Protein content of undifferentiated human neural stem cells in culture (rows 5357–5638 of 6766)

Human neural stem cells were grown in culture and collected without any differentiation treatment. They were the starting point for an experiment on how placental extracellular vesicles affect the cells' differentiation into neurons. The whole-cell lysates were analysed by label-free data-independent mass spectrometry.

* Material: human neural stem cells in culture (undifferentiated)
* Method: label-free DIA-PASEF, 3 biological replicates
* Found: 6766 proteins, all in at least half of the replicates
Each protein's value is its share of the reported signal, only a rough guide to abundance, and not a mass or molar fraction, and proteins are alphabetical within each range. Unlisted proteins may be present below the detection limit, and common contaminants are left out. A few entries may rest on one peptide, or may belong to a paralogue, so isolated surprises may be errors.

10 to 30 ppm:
gene,name
ABCB10,"ATP-binding cassette sub-family B member 10, mitochondrial"
ABCC1,Multidrug resistance-associated protein 1
ABCD1,ATP-binding cassette sub-family D member 1
ABHD17B,Alpha/beta hydrolase domain-containing protein 17B
ACTMAP,Actin maturation protease
ACTR3B,Actin-related protein 3B
AGTPBP1,Cytosolic carboxypeptidase 1
AK5,Adenylate kinase isoenzyme 5
ALG13,UDP-N-acetylglucosamine transferase subunit ALG13
AMMECR1L,AMMECR1-like protein
APBA2,Amyloid-beta A4 precursor protein-binding family A member 2
APBB1,Amyloid beta precursor protein binding family B member 1
ASPHD2,Aspartate beta-hydroxylase domain-containing protein 2
ATP5MJ,"ATP synthase F(0) complex subunit j, mitochondrial"
AXL,Tyrosine-protein kinase receptor UFO
BCAM,Basal cell adhesion molecule
BCL7B,B-cell CLL/lymphoma 7 protein family member B
BDH1,"D-beta-hydroxybutyrate dehydrogenase, mitochondrial"
BIRC6,Dual E2 ubiquitin-conjugating enzyme/E3 ubiquitin-protein ligase BIRC6
BOD1,Biorientation of chromosomes in cell division protein 1
BOLA3,BolA-like protein 3
BRI3BP,BRI3-binding protein
BRIX1,Ribosome biogenesis protein BRX1 homolog
BRWD1,Bromodomain and WD repeat-containing protein 1
BTN2A1,Butyrophilin subfamily 2 member A1
BUB1B,Mitotic checkpoint serine/threonine-protein kinase BUB1 beta
C15orf40,UPF0235 protein C15orf40
C19orf12,Protein C19orf12
C6orf47,Uncharacterized protein C6orf47
CACUL1,CDK2-associated and cullin domain-containing protein 1
CADPS,Calcium-dependent secretion activator 1
CALCOCO2,Calcium-binding and coiled-coil domain-containing protein 2
CAMK1D,Calcium/calmodulin-dependent protein kinase type 1D
CAMK4,Calcium/calmodulin-dependent protein kinase type IV
CAPG,Macrophage-capping protein
CARD19,Caspase recruitment domain-containing protein 19
CASP9,Caspase-9
CCNY,Cyclin-Y
CCNYL1,Cyclin-Y-like protein 1
CDC42BPA,Serine/threonine-protein kinase MRCK alpha
CDC45,Cell division control protein 45 homolog
CDH7,Cadherin-7
CDK5RAP1,Mitochondrial tRNA methylthiotransferase CDK5RAP1
CENPU,Centromere protein U
CEP85,Centrosomal protein of 85 kDa
CHPF,Chondroitin sulfate synthase 2
CLCN6,H(+)/Cl(-) exchange transporter 6
CNTN1,Contactin-1
COA4,"Cytochrome c oxidase assembly factor 4 homolog, mitochondrial"
COL12A1,Collagen alpha-1(XII) chain
COL1A1,Collagen alpha-1(I) chain
COMMD2,COMM domain-containing protein 2
COX16,"Cytochrome c oxidase assembly protein COX16 homolog, mitochondrial"
CTIF,CBP80/20-dependent translation initiation factor
CTNND2,Catenin delta-2
CTU2,Cytoplasmic tRNA 2-thiolation protein 2
CUEDC2,CUE domain-containing protein 2
CXXC5,CXXC-type zinc finger protein 5
DCAF5,DDB1- and CUL4-associated factor 5
DDHD1,Phospholipase DDHD1
DEGS1,Sphingolipid delta(4)-desaturase DES1
DGAT1,Diacylglycerol O-acyltransferase 1
DHX33,ATP-dependent RNA helicase DHX33
DIP2C,Disco-interacting protein 2 homolog C
DLG4,Disks large homolog 4
DNA2,DNA replication ATP-dependent helicase/nuclease DNA2
DOCK4,Dedicator of cytokinesis protein 4
DOLPP1,Dolichyldiphosphatase 1
DPY19L3,Protein C-mannosyl-transferase DPY19L3
DSP,Desmoplakin
DTNBP1,Dysbindin
DTX3,Probable E3 ubiquitin-protein ligase DTX3
EHBP1,EH domain-binding protein 1
EIF1AD,Probable RNA-binding protein EIF1AD
ENGASE,Cytosolic endo-beta-N-acetylglucosaminidase
EPHA4,Ephrin type-A receptor 4
EPHA7,Ephrin type-A receptor 7
EPHX2,Bifunctional epoxide hydrolase 2
ERCC3,General transcription and DNA repair factor IIH helicase/translocase subunit XPB
ERCC6,Chimeric ERCC6-PGBD3 protein
FGD3,"FYVE, RhoGEF and PH domain-containing protein 3"
FIG4,Polyphosphoinositide phosphatase
FITM2,Acyl-coenzyme A diphosphatase FITM2
FKBP7,Peptidyl-prolyl cis-trans isomerase FKBP7
FLYWCH2,FLYWCH family member 2
FPGS,"Folylpolyglutamate synthase, mitochondrial"
FUT11,GDP-fucose protein O-fucosyltransferase 4
FZD3,Frizzled-3
GALNT16,Polypeptide N-acetylgalactosaminyltransferase 16
GALNT4,Polypeptide N-acetylgalactosaminyltransferase 4
GDPD1,Lysophospholipase D GDPD1
GFM2,"Ribosome-releasing factor 2, mitochondrial"
GFRA1,GDNF family receptor alpha-1
GIGYF1,GRB10-interacting GYF protein 1
GLI2,Zinc finger protein GLI2
GNB1L,Guanine nucleotide-binding protein subunit beta-like protein 1
GNG3,Guanine nucleotide-binding protein G(I)/G(S)/G(O) subunit gamma-3
GNPDA2,Glucosamine-6-phosphate deaminase 2
GPATCH1,G patch domain-containing protein 1
GPD1L,Glycerol-3-phosphate dehydrogenase 1-like protein
GPRASP2,G-protein coupled receptor-associated sorting protein 2
GPRC5B,G-protein coupled receptor family C group 5 member B
GREB1L,GREB1-like protein
GRK5,G protein-coupled receptor kinase 5
GSTCD,Glutathione S-transferase C-terminal domain-containing protein
GTF2H2/GTF2H2C,General transcription factor IIH subunit 2
GTF2H4,General transcription factor IIH subunit 4
GTF2H5,General transcription factor IIH subunit 5
H1-0,Histone H1.0
HAUS1,HAUS augmin-like complex subunit 1
HAUS4,HAUS augmin-like complex subunit 4
HERC4,Probable E3 ubiquitin-protein ligase HERC4
HPCAL1,Hippocalcin-like protein 1
IFIT5,Interferon-induced protein with tetratricopeptide repeats 5
INPP5B,"Type II inositol 1,4,5-trisphosphate 5-phosphatase"
ITGA9,Integrin alpha-9
JUND,Transcription factor JunD
KANSL3,KAT8 regulatory NSL complex subunit 3
KAT5,Histone acetyltransferase KAT5
KCTD17,BTB/POZ domain-containing protein KCTD17
KHNYN,Protein KHNYN
KIF23,Kinesin-like protein KIF23
KRI1,Protein KRI1 homolog
L3HYPDH,Trans-3-hydroxy-L-proline dehydratase
L3MBTL2,Lethal(3)malignant brain tumor-like protein 2
LAMA4,Laminin subunit alpha-4
LCOR,Ligand-dependent corepressor
LGALS3,Galectin-3
LONRF2,LON peptidase N-terminal domain and RING finger protein 2
LPIN1,Phosphatidate phosphatase LPIN1
MAP2K3,Dual specificity mitogen-activated protein kinase kinase 3
MAP3K20,Mitogen-activated protein kinase kinase kinase 20
MAP4K3,Mitogen-activated protein kinase kinase kinase kinase 3
MAPT,Microtubule-associated protein tau
MARK1,Serine/threonine-protein kinase MARK1
MARS2,"Methionine--tRNA ligase, mitochondrial"
MBTD1,MBT domain-containing protein 1
MED13,Mediator of RNA polymerase II transcription subunit 13
MED13L,Mediator of RNA polymerase II transcription subunit 13-like
MED28,Mediator of RNA polymerase II transcription subunit 28
MEGF8,Multiple epidermal growth factor-like domains protein 8
MEGF9,Multiple epidermal growth factor-like domains protein 9
MFN1,Mitofusin-1
MICU2,"Calcium uptake protein 2, mitochondrial"
MPV17L2,Mpv17-like protein 2
MRS2,"Magnesium transporter MRS2 homolog, mitochondrial"
MTMR12,Myotubularin-related protein 12
MTNAP1,Mitochondrial nucleoid-associated protein 1
NADSYN1,Glutamine-dependent NAD(+) synthetase
NAPB,Beta-soluble NSF attachment protein
NCOR2,Nuclear receptor corepressor 2
NEIL2,Endonuclease 8-like 2
NEK6,Serine/threonine-protein kinase Nek6
NIN,Ninein
NKIRAS2,NF-kappa-B inhibitor-interacting Ras-like protein 2
NOP16,Nucleolar protein 16
NR2C2,Nuclear receptor subfamily 2 group C member 2
NUDT10,Diphosphoinositol polyphosphate phosphohydrolase 3-alpha
OSTF1,Osteoclast-stimulating factor 1
OTULINL,Inactive ubiquitin thioesterase OTULINL
PACS2,Phosphofurin acidic cluster sorting protein 2
PAIP2,Polyadenylate-binding protein-interacting protein 2
PANK1,Pantothenate kinase 1
PCGF3,Polycomb group RING finger protein 3
PDK1,"[Pyruvate dehydrogenase (acetyl-transferring)] kinase isozyme 1, mitochondrial"
PDLIM4,PDZ and LIM domain protein 4
PDPK1,3-phosphoinositide-dependent protein kinase 1
PDRG1,p53 and DNA damage-regulated protein 1
PDZRN4,PDZ domain-containing RING finger protein 4
PGK2,Phosphoglycerate kinase 2
PHKB,Phosphorylase b kinase regulatory subunit beta
PIAS2,E3 SUMO-protein ligase PIAS2
PKD2,Polycystin-2
PLCB4,"1-phosphatidylinositol 4,5-bisphosphate phosphodiesterase beta-4"
PLXNA2,Plexin-A2
PMM1,Phosphomannomutase 1
PNRC1,Proline-rich nuclear receptor coactivator 1
POU2F2,"POU domain, class 2, transcription factor 2"
PPFIBP1,Liprin-beta-1
PPP1R14B,Protein phosphatase 1 regulatory subunit 14B
PPP3CC,Serine/threonine-protein phosphatase 2B catalytic subunit gamma isoform
PPP6R1,Serine/threonine-protein phosphatase 6 regulatory subunit 1
PPP6R2,Serine/threonine-protein phosphatase 6 regulatory subunit 2
PRCC,Proline-rich protein PRCC
PROSER1,Proline and serine-rich protein 1
PRR14L,Protein PRR14L
PRUNE1,Exopolyphosphatase PRUNE1
PTGFRN,Prostaglandin F2 receptor negative regulator
PTN,Pleiotrophin
RAB11FIP1,Rab11 family-interacting protein 1
RAC2,Ras-related C3 botulinum toxin substrate 2
RAD51,DNA repair protein RAD51 homolog 1
RAD54L2,Helicase ARIP4
RALGPS2,Ras-specific guanine nucleotide-releasing factor RalGPS2
RBM24/RBM38,RNA-binding protein 24
RBM45,RNA-binding protein 45
RBMXL1,"RNA binding motif protein, X-linked-like-1"
RCBTB2,RCC1 and BTB domain-containing protein 2
RCE1,CAAX prenyl protease 2
RCHY1,RING finger and CHY zinc finger domain-containing protein 1
RFTN1,Raftlin
RGP1,RAB6A-GEF complex partner protein 2
RGS20,Regulator of G-protein signaling 20
RIC8B,Chaperone Ric-8B
RNF13,E3 ubiquitin-protein ligase RNF13
RNF169,E3 ubiquitin-protein ligase RNF169
RNF31,E3 ubiquitin-protein ligase RNF31
ROBO2,Roundabout homolog 2
RPF2,Ribosome production factor 2 homolog
RPS6KA4,Ribosomal protein S6 kinase alpha-4
SAP30,Histone deacetylase complex subunit SAP30
SCFD2,Sec1 family domain-containing protein 2
SCRN2,Secernin-2
SDK1,Protein sidekick-1
SERPING1,Plasma protease C1 inhibitor
SFXN2,Sideroflexin-2
SIRT2,NAD-dependent protein deacetylase sirtuin-2
SKA3,Spindle and kinetochore-associated protein 3
SLC31A1,High affinity copper uptake protein 1
SLC49A4,Solute carrier family 49 member 4
SLC9A6,Sodium/hydrogen exchanger 6
SMAD1,Mothers against decapentaplegic homolog 1
SNX29,Sorting nexin-29
SNX30,Sorting nexin-30
SREBF2,Sterol regulatory element-binding protein 2
SURF1,Surfeit locus protein 1
SYNGR1,Synaptogyrin-1
TAF8,Transcription initiation factor TFIID subunit 8
TAOK2,Serine/threonine-protein kinase TAO2
TARS3,"Threonine--tRNA ligase 2, cytoplasmic"
TASOR2,Protein TASOR 2
TBC1D10A,TBC1 domain family member 10A
TBC1D10B,TBC1 domain family member 10B
TENM2,Teneurin-2
TENM4,Teneurin-4
TFPT,TCF3 fusion partner
THADA,tRNA (32-2'-O)-methyltransferase regulator THADA
THBS1,Thrombospondin-1
TLK1,Serine/threonine-protein kinase tousled-like 1
TLN2,Talin-2
TMEM147,BOS complex subunit TMEM147
TMEM177,Transmembrane protein 177
TMEM259,Membralin
TMLHE,"Trimethyllysine dioxygenase, mitochondrial"
TMTC4,Protein O-mannosyl-transferase TMTC4
TP53RK,EKC/KEOPS complex subunit TP53RK
TRAM2,Translocating chain-associated membrane protein 2
TRAPPC10,Trafficking protein particle complex subunit 10
TRAPPC6B,Trafficking protein particle complex subunit 6B
TRAPPC9,Trafficking protein particle complex subunit 9
TRIM46,Tripartite motif-containing protein 46
TRIM56,E3 ubiquitin-protein ligase TRIM56
TRIM59/IFT80,Tripartite motif-containing protein 59
TRMT61A,tRNA (adenine(58)-N(1))-methyltransferase catalytic subunit TRMT61A
TRPT1,tRNA 2'-phosphotransferase 1
TSC22D2,TSC22 domain family protein 2
TSC22D3,TSC22 domain family protein 3
TSC22D4,TSC22 domain family protein 4
UBN2,Ubinuclein-2
UIMC1,BRCA1-A complex subunit RAP80
UNC119,Protein unc-119 homolog A
UNK,RING finger protein unkempt homolog
URB1,Nucleolar pre-ribosomal-associated protein 1
USP40,Ubiquitin carboxyl-terminal hydrolase 40
UXT,Protein UXT
VEZF1,Vascular endothelial zinc finger 1
VGF,Neurosecretory protein VGF
VLDLR,Very low-density lipoprotein receptor
VPS26C,Vacuolar protein sorting-associated protein 26C
WDR55,WD repeat-containing protein 55
WDR7,WD repeat-containing protein 7
WDR89,WD repeat-containing protein 89
WNK3,Serine/threonine-protein kinase WNK3
WWOX,WW domain-containing oxidoreductase
XIAP,E3 ubiquitin-protein ligase XIAP
ZBED5,Zinc finger BED domain-containing protein 5
ZBTB1,Zinc finger and BTB domain-containing protein 1
ZDHHC18,Palmitoyltransferase ZDHHC18
ZNF292,Zinc finger protein 292
ZNF608,Zinc finger protein 608
ZNHIT2,Zinc finger HIT domain-containing protein 2
ZSCAN18,Zinc finger and SCAN domain-containing protein 18